# Cell wall protein RHD3 (RHD3) in Candida albicans

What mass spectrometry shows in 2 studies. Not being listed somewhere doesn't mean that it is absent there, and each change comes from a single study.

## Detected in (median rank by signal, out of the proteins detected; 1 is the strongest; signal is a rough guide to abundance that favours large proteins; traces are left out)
cultured cells [rank 2400 of 3800 (2 studies, 1900 to 2900)]

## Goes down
Candida albicans cells; 15 min copper stress vs before copper, wild type: 1.6× (n=3)
Candida albicans cells; 60 min copper stress vs before copper, wild type: 2.5× (n=2)